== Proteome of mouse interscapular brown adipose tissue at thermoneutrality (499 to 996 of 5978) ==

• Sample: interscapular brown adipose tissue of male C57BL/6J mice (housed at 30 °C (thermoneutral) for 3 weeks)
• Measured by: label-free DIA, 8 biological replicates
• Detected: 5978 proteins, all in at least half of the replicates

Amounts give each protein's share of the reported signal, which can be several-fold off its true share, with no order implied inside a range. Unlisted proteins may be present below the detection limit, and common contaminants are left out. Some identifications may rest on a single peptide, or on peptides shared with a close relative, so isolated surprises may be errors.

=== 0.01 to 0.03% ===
Aacs [Q9D2R0]; Abce1 [P61222]; Abhd11 [Q8K4F5]; Abhd14b [Q8VCR7]; Abracl [Q4KML4]; Acaa1b/Acaa1a [Q8VCH0]; Acad8 [Q9D7B6]; Acad9 [Q8JZN5]; Aco1 [P28271]; Acot9 [Q9R0X4]; Acox1 [Q9R0H0].
Acp1 [Q9D358]; Acsf2 [Q8VCW8]; Acsm3 [Q3UNX5]; Actn3/Actn4/Actn1/… [O88990]; Actr3 [Q99JY9]; Acyp1 [P56376]; Adh5/Adh7 [P28474]; Adss1 [P28650]; Afdn [Q9QZQ1]; Afg2a [Q3UMC0]; Afg3l2 [Q8JZQ2].
Agpat2 [Q8K3K7]; Agpat3 [Q9D517]; Ahcyl1 [Q80SW1]; Ahcyl2/Ahcyl1 [Q68FL4]; Akr1a1 [Q9JII6]; Akr1b1 [P45376]; Akr1e2 [Q9DCT1]; Akr7a2 [Q8CG76]; Aldh1l1 [Q8R0Y6]; Aldh5a1 [Q8BWF0]; Aldh9a1 [Q9JLJ2].
Anp32b [Q9EST5]; Anxa1 [P10107]; Anxa3 [O35639]; Anxa4 [P97429]; Apip [Q9WVQ5]; Apmap [Q9D7N9]; Apoa2 [P09813]; Apoc1 [P34928]; Apoc3 [P33622]; Apoh [Q01339]; Apool [Q78IK4].
Arf2 [Q8BSL7]; Arf4/Arf5/Arf2 [P61750]; Arpc4 [P59999]; Arpc5 [Q9CPW4]; Art3 [Q8R2G4]; Aspn [Q99MQ4]; Atad3a [Q925I1]; Atl3 [Q91YH5]; Atp1b1 [P14094]; Atp1b3 [P97370]; Atp2a2/Atp2a3/Atp2a1 [O55143].
Atp4a/Atp1a3/Atp1a2/… [Q64436]; Atp5f1c [Q91VR2]; Atp5pb [Q9CQQ7]; Banf1 [O54962]; Bckdhb [Q6P3A8]; Bcl2l13 [P59017]; Bgn [P28653]; Bola3 [Q8CEI1]; Bpgm [P15327]; Bphl [Q8R164]; Btf3l4 [Q9CQH7].
C3 [P01027]; Ca4 [Q64444]; Cand1 [Q6ZQ38]; Capn2 [O08529]; Capns1 [O88456]; Capza1/Capza2 [P47753]; Capza2 [P47754]; Capzb [P47757]; Carhsp1 [Q9CR86]; Cbr4 [Q91VT4]; Ccdc90b [Q8C3X2].
Cct2 [P80314]; Cct3 [P80318]; Cct8 [P42932]; Cd81 [P35762]; Ces1f [Q91WU0]; Cfd [P03953]; Cfh [P06909]; Chchd6 [Q91VN4]; Chchd7 [Q8K2Q5]; Chdh [Q8BJ64]; Chp1 [P61022].
Cisd3 [B1AR13]; Clic1 [Q9Z1Q5]; Clic5 [Q8BXK9]; Clpp [O88696]; Clta [O08585]; Cltc [Q68FD5]; Clu [Q06890]; Cmc2 [Q8K199]; Cndp2 [Q9D1A2]; Cnpy2 [Q9QXT0]; Coa3 [Q9D2R6].
Coasy [Q9DBL7]; Col15a1 [O35206]; Col3a1 [P08121]; Coq3 [Q8BMS4]; Coq5 [Q9CXI0]; Coq6 [Q8R1S0]; Coro1a [O89053]; Cp [Q61147]; Cr1l [Q64735]; Crip2 [Q9DCT8]; Cryz [P47199].
Csad [Q9DBE0]; Cspg4 [Q8VHY0]; Cttn [Q60598]; Cyb5b [Q9CQX2]; Dag1 [Q62165]; Dctn2 [Q99KJ8]; Dglucy [Q8BH86]; Dhodh [O35435]; Dhrs4 [Q99LB2]; Dhrs7b [Q99J47]; Dnm1l [Q8K1M6].
Dpep1 [P31428]; Dpysl2 [O08553]; Dstn [Q9R0P5]; Dusp3 [Q9D7X3]; Dynlrb1 [P62627]; Ecsit [Q9QZH6]; Eef1g [Q9D8N0]; Ehd1 [Q9WVK4]; Ehd3/Ehd1 [Q9QXY6]; Eif1/Eif1b [P48024]; Eif4a2/Eif4a1 [P10630].
Eif4h [Q9WUK2]; Elob [P62869]; Esyt1 [Q3U7R1]; Ethe1 [Q9DCM0]; F13a1 [Q8BH61]; Fau [P62862]; Fbn1 [Q61554]; Fdx1 [P46656]; Fetub [Q9QXC1]; Fkbp3 [Q62446]; Flna [Q8BTM8].
Fmo1 [P50285]; Fundc2 [Q9D6K8]; Fus [P56959]; Fxyd1 [Q9Z239]; G0s2 [Q61585]; G6pdx [Q00612]; Galm [Q8K157]; Ganab [Q8BHN3]; Gbe1 [Q9D6Y9]; Gdi1/Gdi2 [P50396]; Gdi2 [Q61598].
Get3 [O54984]; Glo1 [Q9CPU0]; Glod4 [Q9CPV4]; Gmps [Q3THK7]; Gna12/Gna13 [P27600]; Gnas [P63094]; Gnb1/Gnb2 [P62874]; Gnb2 [P62880]; Gnb4/Gnb1/Gnb2 [P29387]; Gpt [Q8QZR5]; Gpx3 [P46412].
Gpx4 [O70325]; Grpel1 [Q99LP6]; Gsn [P13020]; Gss [P51855]; Gsta4 [P24472]; Gstk1 [Q9DCM2]; Gstm2 [P15626]; Gtf3c4 [Q8BMQ2]; Guk1 [Q64520]; Gyg1 [Q9R062]; H1-5 [P43276].
H2-D1 [P01899]; H2-Q10/H2-D1/H2-K1 [P01898]; Hagh [Q99KB8]; Hdgf [P51859]; Hdhd2 [Q3UGR5]; Hmgcl [P38060]; Hmox2 [O70252]; Hnrnpa3 [Q8BG05]; Hnrnpab [Q99020]; Hnrnpf [Q9Z2X1]; Hnrnph1/Hnrnph2 [O35737].
Hnrnpu [Q8VEK3]; Hrg [Q9ESB3]; Hsd11b1 [P50172]; Hsd17b12 [O70503]; Hsd17b4 [P51660]; Hsdl2 [Q2TPA8]; Hspa1b/Hspa8/Hspa1a [P17879]; Hspa4 [Q61316]; Htra2 [Q9JIY5]; Iars2 [Q8BIJ6]; Iba57 [Q8CAK1].
Ide [Q9JHR7]; Ighg1 [P01868]; Ighm [P01872]; Igkc [P01837]; Isoc2a [P85094]; Itgb6 [Q9Z0T9]; Itpa [Q9D892]; Kctd12 [Q6WVG3]; Lama2 [Q60675]; Lamb1 [P02469]; Lamp2 [P17047].
Lasp1 [Q61792]; Lcp1/Pls3 [Q61233]; Lman2 [Q9DBH5]; Lmnb2 [P21619]; Lrrc59 [Q922Q8]; Ly6c1 [P0CW02]; Macroh2a2/Macroh2a1 [Q8CCK0]; Mbp [P04370]; Mcee [Q9D1I5]; Mgll [O35678]; Micos13 [Q8R404].
Mix23 [Q8R3Q6]; Mpp1 [P70290]; Mrpl11 [Q9CQF0]; Mrpl40 [Q9Z2Q5]; Msn/Rdx [P26041]; Msra [Q9D6Y7]; Msrb2 [Q78J03]; mt-Co3 [P00416]; Mt-Cyb [P00158]; mt-Nd3 [P03899]; Mtatp8 [P03930].
Mtfp1 [Q9CRB8]; Mtfr1l [Q9CWE0]; Mtnd1 [P03888]; Mtnd5 [P03921]; Mtx1 [P47802]; Mtx2 [O88441]; Mup17/Mup1/Mup2 [B5X0G2]; Myh11/Myh9 [O08638]; Myh3/Myh8/Myh4/… [P13541]; Myh6/Myh7 [Q02566]; Myh7b/Myh3/Myh8/… [A2AQP0].
Myh9 [Q8VDD5]; Myl12b [Q3THE2]; Myl9 [Q9CQ19]; Myo1c [Q9WTI7]; Myom1 [Q62234]; Naca [P70670]; Nap1l4 [Q78ZA7]; Napa [Q9DB05]; Naxd [Q9CZ42]; Ncl [P09405]; Ndufa11 [Q9D8B4].
Ndufa12 [Q7TMF3]; Ndufv3 [Q8BK30]; Nedd8 [P29595]; Nfu1 [Q9QZ23]; Nid2 [O88322]; Npm1 [Q61937]; Nucb1 [Q02819]; Nudt5 [Q9JKX6]; Oat [P29758]; Ociad1 [Q9CRD0]; Ogn [Q62000].
Opa1 [P58281]; P4hb [P09103]; Palmd [Q9JHU2]; Parva [Q9EPC1]; Pcbd2 [Q9CZL5]; Pcbp1 [P60335]; Pcbp3/Pcbp1/Pcbp2 [P57722]; Pck2/Pck1 [Q8BH04]; Pdap1 [Q3UHX2]; Pdcd5 [P56812]; Pfkl [P12382].
Pfkm [P47857]; Pgp [Q8CHP8]; Pgrmc1 [O55022]; Pgrmc2 [Q80UU9]; Plaat3 [Q8R3U1]; Plin4 [O88492]; Plpbp [Q9Z2Y8]; Pmm1/Pmm2 [O35621]; Pmm2 [Q9Z2M7]; Pmpca [Q9DC61]; Pnkd [Q69ZP3].
Pnpla2 [Q8BJ56]; Pon3 [Q62087]; Por [P37040]; Ppib [P24369]; Ppif [Q99KR7]; Ppp2cb/Ppp2ca [P62715]; Prkar2a/Prkar2b [P12367]; Prkcsh [O08795]; Psma1 [Q9R1P4]; Psma4 [Q9R1P0]; Psma5 [Q9Z2U1].
Psma7 [Q9Z2U0]; Psmb1 [O09061]; Psmb2 [Q9R1P3]; Psmc1 [P62192]; Psmc3 [O88685]; Psme2 [P97372]; Ptges3 [Q9R0Q7]; Ptpa [P58389]; Pts [Q9R1Z7]; Pygm [Q9WUB3]; Qdpr [Q8BVI4].
Rab15 [Q8K386]; Rab1a/Rab1b [P62821]; Rab5c/Rab5b/Rab5a [P35278]; Rac1/Rac2 [P63001]; Rack1 [P68040]; Ran [P62827]; Rap1a/Rap1b [P62835]; Reep5 [Q60870]; Rnh1 [Q91VI7]; Rpe [Q8VEE0]; Rpl10a [P53026].
Rpl11 [Q9CXW4]; Rpl12 [P35979]; Rpl13 [P47963]; Rpl14 [Q9CR57]; Rpl18 [P35980]; Rpl22 [P67984]; Rpl23a [P62751]; Rpl26 [P61255]; Rpl31 [P62900]; Rpl7 [P14148]; Rpl7a [P12970].
Rpl9 [P51410]; Rplp0 [P14869]; Rplp1 [P47955]; Rpn1 [Q91YQ5]; Rps10 [P63325]; Rps11 [P62281]; Rps13 [P62301]; Rps14 [P62264]; Rps16 [P14131]; Rps17 [P63276]; Rps18 [P62270].
Rps2 [P25444]; Rps20 [P60867]; Rps3a [P97351]; Rps4x [P62702]; Rps5 [P97461]; Rps6 [P62754]; Rps8 [P62242]; Rps9 [Q6ZWN5]; Rsu1 [Q01730]; Rtn3 [Q9ES97]; Rtn4ip1 [Q924D0].
S100a10 [P08207]; S100a4 [P07091]; Sar1a/Sar1b [P36536]; Sardh [Q99LB7]; Sdhaf2 [Q8C6I2]; Sdr39u1 [Q5M8N4]; Sec62 [Q8BU14]; Serbp1 [Q9CY58]; Serpina1c [Q00896]; Serpinh1 [P19324]; Sfpq [Q8VIJ6].
Sfxn1 [Q99JR1]; Sgta [Q8BJU0]; Sh3bgrl [Q9JJU8]; Skp1 [Q9WTX5]; Slc16a1 [P53986]; Slc16a7 [O70451]; Slc1a5 [P51912]; Slc25a22 [Q9D6M3]; Slc25a42 [Q8R0Y8]; Slc2a4 [P14142]; Slc4a1 [P04919].
Slirp [Q9D8T7]; Sncg [Q9Z0F7]; Sorbs1 [Q62417]; Spr [Q64105]; Spta1/Sptan1 [P08032]; Sptlc2 [P97363]; Srsf1 [Q6PDM2]; Srsf2 [Q62093]; Srsf5/Srsf6/Srsf4 [O35326]; Stim1 [P70302]; Stoml2 [Q99JB2].
Stx12 [Q9ER00]; Stx4 [P70452]; Sumo2/Sumo3 [P61957]; Sytl4 [Q9R0Q1]; Taco1 [Q8K0Z7]; Tagln [P37804]; Tagln2 [Q9WVA4]; Tfam [P40630]; Tgm2 [P21981]; Timm10 [P62073]; Timm50 [Q9D880].
Timm9 [Q9WV98]; Tmed4 [Q8R1V4]; Tmed5 [Q9CXE7]; Tmed9 [Q99KF1]; Tmem14c [Q9CQN6]; Tmem205 [Q91XE8]; Tmem65 [Q4VAE3]; Tnni2 [P13412]; Tomm5 [B1AXP6]; Tpd52l2 [Q9CYZ2]; Tsfm [Q9CZR8].
Tspo [P50637]; Tst [P52196]; Tuba8 [Q9JJZ2]; Txndc17 [Q9CQM5]; Txnrd2 [Q9JLT4]; Ube2k [P61087]; Ube2l3 [P68037]; Ube2n [P61089]; Ugp2 [Q91ZJ5]; Upf1 [Q9EPU0]; Usp5 [P56399].
Vapa [Q9WV55]; Vcl [Q64727]; Vwa8 [Q8CC88]; Wdr1 [O88342]; Ybx1/Ybx3/Ybx2 [P62960].

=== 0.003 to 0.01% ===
Abhd5 [Q9DBL9]; Acsf3 [Q3URE1]; Actr1a/Actr1b [P61164]; Adk [P55264]; Akr1b8 [P45377]; Ank2/Afg3l2 [Q8C8R3]; Atic [Q9CWJ9]; Atp1a1 [Q8VDN2]; Atp1a2 [Q6PIE5]; Atp2a3/Atp2a1 [Q64518]; Atp5mc2 [P56383]; Cast [P51125]; Cct5 [P80316]; Clic4 [Q9QYB1]; Cluh [Q5SW19]; Coa7 [Q921H9]; Col4a2 [P08122]; Dnpep [Q9Z2W0]; Dync1h1 [Q9JHU4]; Eml6 [Q5SQM0]; Erlin2 [Q8BFZ9]; Fhl1 [P97447]; Fkbp4 [P30416]; Flnb [Q80X90].
Gda [Q9R111]; Glrx [Q9QUH0]; Glrx3 [Q9CQM9]; Gmpr2/Gmpr [Q99L27]; Gnai2 [P08752]; Gpd1l [Q3ULJ0]; Hdac10 [Q6P3E7]; Hprt1 [P00493]; Hyou1 [Q9JKR6]; Impa1 [O55023]; Isoc1 [Q91V64]; Klhdc7a [A2APT9]; Macroh2a1 [Q9QZQ8]; Maoa [Q64133]; Mcam [Q8R2Y2]; Mcpt4 [P21812]; Mrpl38 [Q8K2M0]; Mrpl39 [Q9JKF7]; Mtnd4 [P03911]; Ndufaf3 [Q9JKL4]; Nudt13 [Q8JZU0]; Oplah [Q8K010]; Pafah1b2 [Q61206]; Pdlim1 [O70400].
Pdxk [Q8K183]; Psma2 [P49722]; Psma3 [O70435]; Psmb4 [P99026]; Psmb7 [P70195]; Pycr3 [Q9DCC4]; Rab10 [P61027]; Rab14 [Q91V41]; Ranbp1 [P34022]; Rpl17 [Q9CPR4]; Rpl19 [P84099]; Sco1 [Q5SUC9]; Sri [Q6P069]; Srsf3 [P84104]; Ssr1 [Q9CY50]; Stom [P54116]; Syncrip [Q7TMK9]; Tbca [P48428]; Tinagl1 [Q99JR5]; Tmem11 [Q8BK08]; Tomm70 [Q9CZW5]; Trpm5 [Q9JJH7]; Ttc38 [A3KMP2]; Tubb2a/Tubb2b [Q7TMM9].
Usp14 [Q9JMA1]; Vat1 [Q62465]; Vps35 [Q9EQH3].